**Saccharomyces cerevisiae DAP1 (Damage response protein 1) [Q12091]**

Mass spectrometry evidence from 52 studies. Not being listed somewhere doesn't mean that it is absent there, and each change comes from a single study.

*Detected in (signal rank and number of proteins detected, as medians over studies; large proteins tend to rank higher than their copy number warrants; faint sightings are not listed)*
- colonies  rank 1100 of 2500 (1 study)
- cultured cells  rank 1500 of 3500 (47 studies, middle half 1100 to 1800)
- meiotic cells  rank 1400 of 2600 (1 study)

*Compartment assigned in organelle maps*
- endoplasmic reticulum  yeast cells

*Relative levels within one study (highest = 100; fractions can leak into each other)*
- fractions of cultured cells: 30 kDa filter retentate 100, 50 kDa filter retentate 56, 100 kDa filter retentate 24

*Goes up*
- wild-type Saccharomyces cerevisiae cells grown in SCD medium | tunicamycin (4 h) vs untreated | 1.7× (n=4)
- wild-type Saccharomyces cerevisiae cells grown in SCD medium | rpn4 deletion vs wild type, both untreated | 1.6× (n=4)
- soluble fraction of Saccharomyces cerevisiae cultures | 42 °C for 30 min then recovery at 25 °C vs 25 °C | 2.3× (n=3)
- chromatin fraction of alpha-factor G1-arrested Saccharomyces cerevisiae cells | Zeocin vs untreated, in wild-type cells | 1.4× (n=3)
- W303 Saccharomyces cerevisiae cells synchronized in G1 with alpha factor and released | nocodazole mitotic arrest (90 min) vs early S-phase (30 min) after release from G1 | 1.4× (n=3)
- whole-cell homogenate of Saccharomyces cerevisiae (strain SSY122) cells grown in SCD medium | 2 ug/ml tunicamycin (3 h) vs untreated | 1.5× (n=3)
- mitochondria isolated from Saccharomyces cerevisiae YPH499 cells | 37 °C vs 23 °C in wild type | 3.9× (n=4)

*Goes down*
- whole cells of Saccharomyces cerevisiae strain BY4741 | oleate vs glucose as carbon source | 1.6× (n=4)

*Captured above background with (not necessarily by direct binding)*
- anti-GFP pull-downs from Saccharomyces cerevisiae cells grown in galactose medium | Hsp78-GFP pull-down vs control pull-down | quantified only in WT Hsp78-GFP (n=4)
- anti-GFP pull-downs from Saccharomyces cerevisiae rho0 cells lacking mitochondrial DNA grown in galactose medium | Hsp78-GFP pull-down vs control pull-down, both in rho0 cells | quantified only in rho0 Hsp78-GFP (n=4)